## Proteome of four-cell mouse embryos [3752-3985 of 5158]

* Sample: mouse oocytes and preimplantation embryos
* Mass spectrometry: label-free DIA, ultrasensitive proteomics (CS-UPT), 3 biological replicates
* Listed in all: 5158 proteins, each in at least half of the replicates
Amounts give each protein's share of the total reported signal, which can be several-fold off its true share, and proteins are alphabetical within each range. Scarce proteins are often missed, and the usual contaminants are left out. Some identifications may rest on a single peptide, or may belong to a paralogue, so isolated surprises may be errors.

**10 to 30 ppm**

| symbol | description |
| --- | --- |
| Aars2 | Alanine--tRNA ligase, mitochondrial |
| Aatf | Protein AATF |
| Abhd6 | Monoacylglycerol lipase ABHD6 |
| Acsl3 | Fatty acid CoA ligase Acsl3 |
| Acss2 | Acetyl-coenzyme A synthetase, cytoplasmic |
| Actn2 | Alpha-actinin-2 |
| Adi1 | Acireductone dioxygenase |
| Afg2a | ATPase family gene 2 protein homolog A |
| Ambra1 | Activating molecule in BECN1-regulated autophagy protein 1 |
| Anapc10 | Anaphase-promoting complex subunit 10 |
| Angel1 | Protein angel homolog 1 |
| Ankle2 | Ankyrin repeat and LEM domain-containing protein 2 |
| Aplp2 | Amyloid beta precursor like protein 2 |
| Arhgef18 | Rho guanine nucleotide exchange factor 18 |
| Ass1 | Argininosuccinate synthase |
| Atf7ip | Activating transcription factor 7-interacting protein 1 |
| Atp13a3 | Polyamine-transporting ATPase 13A3 |
| Atp6v0a4 | V-type proton ATPase 116 kDa subunit a 4 |
| Atxn3 | Ataxin-3 |
| Baz1a | Bromodomain adjacent to zinc finger domain protein 1A |
| Bcl2l14 | Apoptosis facilitator Bcl-2-like protein 14 |
| Brd2 | Bromodomain-containing protein 2 |
| Brd4 | Bromodomain-containing protein 4 |
| Btbd10 | BTB/POZ domain-containing protein 10 |
| Cbx5 | Chromobox protein homolog 5 |
| Ccdc25 | Coiled-coil domain-containing protein 25 |
| Ccdc51 | Mitochondrial potassium channel |
| Ccdc88b | Coiled-coil domain-containing protein 88B |
| Cdan1 | Codanin-1 |
| Cdc40 | Pre-mRNA-processing factor 17 |
| Cep57l1 | Centrosomal protein CEP57L1 |
| Cetn1 | Centrin-1 |
| Cetn2 | Centrin-2 |
| Cfap410 | Cilia- and flagella-associated protein 410 |
| Cgas | Cyclic GMP-AMP synthase |
| Chd7 | Chromodomain-helicase-DNA-binding protein 7 |
| Chlsn | Cholesin |
| Cks1b | Cyclin-dependent kinases regulatory subunit 1 |
| Cldn15 | Claudin-15 |
| Cmas | N-acylneuraminate cytidylyltransferase |
| Cnot7 | CCR4-NOT transcription complex subunit 7 |
| Cox16 | Cytochrome c oxidase assembly protein COX16 homolog, mitochondrial |
| Cpsf2 | Cleavage and polyadenylation specificity factor subunit 2 |
| Ctr9 | RNA polymerase-associated protein CTR9 homolog |
| Cuta | Protein CutA |
| Dab2 | Disabled homolog 2 |
| Dazap1 | DAZ-associated protein 1 |
| Dctd | Deoxycytidylate deaminase |
| Dctn6 | Dynactin subunit 6 |
| Ddx10 | Probable ATP-dependent RNA helicase DDX10 |
| Ddx11 | ATP-dependent DNA helicase DDX11 |
| Ddx59 | Probable ATP-dependent RNA helicase DDX59 |
| Dhx8 | ATP-dependent RNA helicase DHX8 |
| Dis3l2 | DIS3-like exonuclease 2 |
| Dusp12 | Dual specificity protein phosphatase 12 |
| Dvl2 | Segment polarity protein dishevelled homolog DVL-2 |
| Ears2 | Nondiscriminating glutamyl-tRNA synthetase EARS2, mitochondrial |
| Ebna1bp2 | Probable rRNA-processing protein EBP2 |
| Ech1 | Delta(3,5)-Delta(2,4)-dienoyl-CoA isomerase, mitochondrial |
| Eif3k | Eukaryotic translation initiation factor 3 subunit K |
| Elavl2 | ELAV-like protein 2 |
| Elmo1 | Engulfment and cell motility protein 1 |
| Elp2 | Elongator complex protein 2 |
| Epcam | Epithelial cell adhesion molecule |
| Epn2 | Epsin-2 |
| Esf1 | ESF1 homolog |
| Eurl | Protein EURL homolog |
| Evi5 | Ecotropic viral integration site 5 protein |
| Exoc7 | Exocyst complex component 7 |
| Fabp7 | Fatty acid-binding protein, brain |
| Fabp9 | Fatty acid-binding protein 9 |
| Fbxl20 | F-box/LRR-repeat protein 20 |
| Fbxl4 | F-box/LRR-repeat protein 4 |
| Fbxo33 | F-box only protein 33 |
| Fbxo40 | F-box only protein 40 |
| Fem1b | Protein fem-1 homolog B |
| Fkbp15 | FK506-binding protein 15 |
| Foxj3 | Forkhead box protein J3 |
| Fyn | Tyrosine-protein kinase Fyn |
| Got2 | Aspartate aminotransferase, mitochondrial |
| Gpd2 | Glycerol-3-phosphate dehydrogenase, mitochondrial |
| Gsk3a | Glycogen synthase kinase-3 alpha |
| Gsn | Gelsolin |
| Gtf3c2 | General transcription factor 3C polypeptide 2 |
| H2bc18 | Histone H2B type 2-B |
| Heatr3 | HEAT repeat-containing protein 3 |
| Herc2 | E3 ubiquitin-protein ligase HERC2 |
| Herpud2 | Homocysteine-responsive endoplasmic reticulum-resident ubiquitin-like domain member 2 protein |
| Hexim1 | Protein HEXIM1 |
| Hif1an | Hypoxia-inducible factor 1-alpha inhibitor |
| Hsd17b7 | 3-keto-steroid reductase/17-beta-hydroxysteroid dehydrogenase 7 |
| Hsf1 | Heat shock factor protein 1 |
| Iap | IgE-binding protein |
| Jagn1 | Protein jagunal homolog 1 |
| Kct2 | Keratinocyte-associated transmembrane protein 2 |
| Kifbp | KIF-binding protein |
| Klf5 | Krueppel-like factor 5 |
| Krr1 | KRR1 small subunit processome component homolog |
| Kti12 | Protein KTI12 homolog |
| Larp1 | La-related protein 1 |
| Leng1 | Leukocyte receptor cluster member 1 homolog |
| Lgalsl | Galectin-related protein |
| Lin28a | Protein lin-28 homolog A |
| Lonp2 | Lon protease homolog 2, peroxisomal |
| Mad1l1 | Mitotic spindle assembly checkpoint protein MAD1 |
| Map1s | Microtubule-associated protein 1S |
| Map3k4 | Mitogen-activated protein kinase kinase kinase 4 |
| Map3k5 | Mitogen-activated protein kinase kinase kinase 5 |
| Mapk8ip3 | C-Jun-amino-terminal kinase-interacting protein 3 |
| Marcks | Myristoylated alanine-rich C-kinase substrate |
| Mcm3ap | Germinal-center associated nuclear protein |
| Med1 | Mediator of RNA polymerase II transcription subunit 1 |
| Med20 | Mediator of RNA polymerase II transcription subunit 20 |
| Med22 | Mediator of RNA polymerase II transcription subunit 22 |
| Med23 | Mediator of RNA polymerase II transcription subunit 23 |
| Med29 | Mediator of RNA polymerase II transcription subunit 29 |
| Mest | Mesoderm-specific transcript protein |
| Mmut | Methylmalonyl-CoA mutase, mitochondrial |
| Mphosph6 | M-phase phosphoprotein 6 |
| Mrpl17 | Large ribosomal subunit protein bL17m |
| Mrpl24 | Large ribosomal subunit protein uL24m |
| Mrpl39 | Large ribosomal subunit protein mL39 |
| Mrpl46 | Large ribosomal subunit protein mL46 |
| Mrpl54 | Large ribosomal subunit protein mL54 |
| Mrps22 | Small ribosomal subunit protein mS22 |
| Mrrf | Ribosome-recycling factor, mitochondrial |
| Mto1 | 5-taurinomethyluridine-[tRNA] synthase subunit MTO1, mitochondrial |
| Ncbp1 | Nuclear cap-binding protein subunit 1 |
| Nek1 | Serine/threonine-protein kinase Nek1 |
| Nelfa | Negative elongation factor A |
| Ngdn | Neuroguidin |
| Nhsl1 | NHS-like protein 1 |
| Nol11 | Nucleolar protein 11 |
| Nsun4 | 5-cytosine rRNA methyltransferase NSUN4 |
| Nudt3 | Diphosphoinositol polyphosphate phosphohydrolase 1 |
| Nup37 | Nucleoporin Nup37 |
| Nvl | Nuclear valosin-containing protein-like |
| Oosp2 | Oocyte-secreted protein 2 |
| Orc1 | Origin recognition complex subunit 1 |
| Osbpl10 | Oxysterol-binding protein-related protein 10 |
| Osbpl9 | Oxysterol-binding protein-related protein 9 |
| P3h1 | Prolyl 3-hydroxylase 1 |
| Paqr6 | Membrane progestin receptor delta |
| Pcnt | Pericentrin |
| Pex7 | Peroxisomal targeting signal 2 receptor |
| Phf6 | PHD finger protein 6 |
| Pih1d1 | PIH1 domain-containing protein 1 |
| Pinx1 | PIN2/TERF1-interacting telomerase inhibitor 1 |
| Pole4 | DNA polymerase epsilon subunit 4 |
| Pom121 | Nuclear envelope pore membrane protein POM 121 |
| Prkrip1 | PRKR-interacting protein 1 |
| Prorsd1 | Prolyl-tRNA synthetase associated domain-containing protein 1 |
| Prss35 | Inactive serine protease 35 |
| Ptges3 | Prostaglandin E synthase 3 |
| Purb | Transcriptional regulator protein Pur-beta |
| Pwwp3a | PWWP domain-containing DNA repair factor 3A |
| Pxmp2 | Peroxisomal membrane protein 2 |
| Q9CRC3 | UPF0235 protein C15orf40 homolog |
| Rad50 | DNA repair protein RAD50 |
| Rbks | Ribokinase |
| Rbm22 | Pre-mRNA-splicing factor RBM22 |
| Rbm4b | RNA-binding protein 4B |
| Rbmx | RNA-binding motif protein, X chromosome |
| Renbp | N-acylglucosamine 2-epimerase |
| Rest | RE1-silencing transcription factor |
| Rnf146 | E3 ubiquitin-protein ligase RNF146 |
| Rnf213 | E3 ubiquitin-protein ligase RNF213 |
| Rnf214 | RING finger protein 214 |
| Rps6kb1 | Ribosomal protein S6 kinase beta-1 |
| Rsrc2 | Arginine/serine-rich coiled-coil protein 2 |
| Sardh | Sarcosine dehydrogenase, mitochondrial |
| Satb1 | DNA-binding protein SATB1 |
| Sbf1 | Myotubularin-related protein 5 |
| Sdc1 | Syndecan-1 |
| Sf3b4 | Splicing factor 3B subunit 4 |
| Sfr1 | Swi5-dependent recombination DNA repair protein 1 homolog |
| Sh3bgrl2 | SH3 domain-binding glutamic acid-rich-like protein 2 |
| Sidt2 | SID1 transmembrane family member 2 |
| Slc35a3 | UDP-N-acetylglucosamine transporter |
| Slc4a2 | Anion exchange protein 2 |
| Slc4a7 | Sodium bicarbonate cotransporter 3 |
| Slc7a6 | Y+L amino acid transporter 2 |
| Smad2 | Mothers against decapentaplegic homolog 2 |
| Smad3 | Mothers against decapentaplegic homolog 3 |
| Smarcb1 | SWI/SNF-related matrix-associated actin-dependent regulator of chromatin subfamily B member 1 |
| Snrpc | U1 small nuclear ribonucleoprotein C |
| Snrpf | Small nuclear ribonucleoprotein F |
| Spindoc | Spindlin interactor and repressor of chromatin-binding protein |
| Ssr3 | Translocon-associated protein subunit gamma |
| St7 | Suppressor of tumorigenicity 7 protein |
| Stag1 | Cohesin subunit SA-1 |
| Stam2 | Signal transducing adapter molecule 2 |
| Sts | Steryl-sulfatase |
| Synrg | Synergin gamma |
| Taf9 | Transcription initiation factor TFIID subunit 9 |
| Tbl2 | Transducin beta-like protein 2 |
| Tbrg4 | FAST kinase domain-containing protein 4 |
| Tbx3 | T-box transcription factor TBX3 |
| Tcn2 | Transcobalamin-2 |
| Tes | Testin |
| Tex10 | Testis-expressed protein 10 |
| Thoc2 | THO complex subunit 2 |
| Thyn1 | Thymocyte nuclear protein 1 |
| Tmcc3 | Transmembrane and coiled-coil domain protein 3 |
| Tmem175 | Endosomal/lysosomal proton channel TMEM175 |
| Tmem263 | Transmembrane protein 263 |
| Tmem72 | Transmembrane protein 72 |
| Tom1 | Target of Myb1 membrane trafficking protein |
| Trim11 | E3 ubiquitin-protein ligase TRIM11 |
| Trim25 | E3 ubiquitin/ISG15 ligase TRIM25 |
| Trmt5 | tRNA (guanine(37)-N(1))-methyltransferase |
| Tsc22d4 | TSC22 domain family protein 4 |
| Ttc19 | Tetratricopeptide repeat protein 19, mitochondrial |
| Ttn | Titin |
| Tvp23b | Golgi apparatus membrane protein TVP23 homolog B |
| Txndc11 | Thioredoxin domain-containing protein 11 |
| Uqcc1 | Ubiquinol-cytochrome c reductase complex assembly factor 1 |
| Urod | Uroporphyrinogen decarboxylase |
| Usp24 | Ubiquitin carboxyl-terminal hydrolase 24 |
| Usp37 | Ubiquitin carboxyl-terminal hydrolase 37 |
| Vars2 | Valine--tRNA ligase, mitochondrial |
| Vasp | Vasodilator-stimulated phosphoprotein |
| Vim | Vimentin |
| Vps39 | Vam6/Vps39-like protein |
| Wdr73 | Integrator complex assembly factor WDR73 |
| Wdr91 | WD repeat-containing protein 91 |
| Wrnip1 | ATPase WRNIP1 |
| Xpot | Exportin-T |
| Yif1b | Protein YIF1B |
| Yy1 | Transcriptional repressor protein YY1 |
| Zap70 | Tyrosine-protein kinase ZAP-70 |
| Znf428 | Zinc finger protein 428 |
| Znf768 | Zinc finger protein 768 |
| Zzef1 | Zinc finger ZZ-type and EF-hand domain-containing protein 1 |